== dyn-1, Dynamin, Caenorhabditis elegans ==

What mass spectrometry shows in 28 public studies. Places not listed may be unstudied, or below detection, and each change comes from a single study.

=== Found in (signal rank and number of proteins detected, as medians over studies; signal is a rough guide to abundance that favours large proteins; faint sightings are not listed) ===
* young adult | no. 500 of 5200 (2 studies, 220 to 770)
* dauer larva | no. 430 of 3100 (1 study)
* whole animal | no. 600 of 4700 (4 studies, 520 to 1200)
* whole body | no. 700 of 4900 (8 studies, middle half 440 to 1100)
* larva | no. 670 of 3300 (1 study)
* L4 larva | no. 940 of 6000 (1 study)
* whole organism | no. 950 of 4100 (6 studies, 730 to 1400)
* adult worm | no. 690 of 2100 (1 study)
* embryo | no. 710 of 1900 (1 study)
* whole worm | no. 650 of 1400 (1 study)
* gravid adult | no. 1300 of 3400 (1 study)
* intestine | no. 1100 of 2100 (1 study)

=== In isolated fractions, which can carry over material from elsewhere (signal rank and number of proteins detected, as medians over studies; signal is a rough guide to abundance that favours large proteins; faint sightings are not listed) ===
* whole-animal lysate, insoluble fraction | no. 260 of 2700 (1 study)
* whole animal, insoluble fraction | no. 550 of 3900 (1 study)
* L4 larva, mitochondria | no. 830 of 5900 (1 study)
* whole animal, polysomes | no. 630 of 2900 (1 study)
* whole-animal lysate, soluble fraction | no. 760 of 4000 (1 study)

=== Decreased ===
* whole daf-2(e1370) mutant Caenorhabditis elegans larvae | L3 larvae (exiting dauer) vs dauer larvae | 2.3x (n=3)
* soluble fraction of lysate from non-synchronized hsp-17 deletion Caenorhabditis elegans heated at 37 °C | added Sip1 vs no added chaperone | 1.8x (n=4)
* whole adult C. elegans worms | day 5 vs day 1 of adulthood, wild type | 1.5x (n=4)
* whole adult C. elegans worms | daf-2(e1370) vs wild type, both at day 15 of adulthood | 1.8x (n=4)

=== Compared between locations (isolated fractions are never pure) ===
* Caenorhabditis elegans | gonad vs intestine, single-worm tissue | 9.4x lower (n=6)
* Caenorhabditis elegans | gonad vs intestine, tissue pooled from five worms | 3.5x lower (n=4)